**Candida albicans SEC23 – Protein transport protein SEC23**

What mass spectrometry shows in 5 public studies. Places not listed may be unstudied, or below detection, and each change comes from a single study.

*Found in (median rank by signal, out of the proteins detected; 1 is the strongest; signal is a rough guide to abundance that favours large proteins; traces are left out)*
• cultured cells	rank 670 of 3600 (3 studies, 480 to 1300)
• bone marrow-derived macrophages (Mus musculus with Candida albicans)	rank 1600 of 9300 (1 study)

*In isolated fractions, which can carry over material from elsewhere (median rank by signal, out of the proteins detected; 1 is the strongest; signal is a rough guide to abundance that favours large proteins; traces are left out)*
• cultured cells, mitochondria	rank 600 of 2000 (1 study)

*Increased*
• Candida albicans SC5314 cells; Lee medium vs YNB minimal medium: 2.5-fold (n=4)
• Candida albicans SC5314 cells; Spider medium vs YNB minimal medium: 1.6-fold (n=4)